# Os03g0800700 Thioredoxin H2-2 in Oryza sativa

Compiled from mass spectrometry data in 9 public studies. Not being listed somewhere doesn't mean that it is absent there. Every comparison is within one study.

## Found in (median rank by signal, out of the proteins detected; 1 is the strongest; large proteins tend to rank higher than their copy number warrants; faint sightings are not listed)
- seed: no. 350 of 6000 (1 study)
- leaf (Oryza sativa with Magnaporthe oryzae): no. 340 of 2300 (1 study)
- leaf: no. 1400 of 6800 (6 studies, 440 to 4200)
- shoot: no. 1200 of 4300 (1 study)
- shoot (Oryza sativa with Rhizoctonia solani): no. 1300 of 4300 (1 study)
- seedling: no. 2300 of 4200 (1 study)

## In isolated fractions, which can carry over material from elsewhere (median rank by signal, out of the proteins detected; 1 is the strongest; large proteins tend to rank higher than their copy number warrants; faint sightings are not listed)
- shoot, extracellular vesicles (Oryza sativa with Rhizoctonia solani): no. 370 of 3300 (1 study)
- shoot, extracellular vesicles: no. 510 of 3900 (1 study)
- mature grain, starch granules: no. 310 of 1200 (1 study)

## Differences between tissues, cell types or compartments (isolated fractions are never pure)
- seed vs leaf — Oryza sativa — 3-fold higher (n=3)